# Saccharomyces cerevisiae YFR018C – Uncharacterized protein YFR018C

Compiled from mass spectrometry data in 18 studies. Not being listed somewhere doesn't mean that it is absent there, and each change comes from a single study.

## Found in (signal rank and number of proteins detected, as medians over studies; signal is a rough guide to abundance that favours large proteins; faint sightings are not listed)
  cultured cells: no. 2100 of 3900 (16 studies, middle half 2000 to 2500)

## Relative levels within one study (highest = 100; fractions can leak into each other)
  fractions of cultured cells: 6,000 g pellet 100, 3,000 g pellet 84, 1,000 g pellet 62, 12,000 g pellet 36, down to 24,000 g pellet 12

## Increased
  diploid SK1 budding yeast cells | 10 h vs 0 h in sporulation medium | 1.8x (n=3)
  clarified lysate of Saccharomyces cerevisiae BY4742 cells from log-phase culture | desiccated and rehydrated soluble fraction vs total lysate | 1.7x (n=3)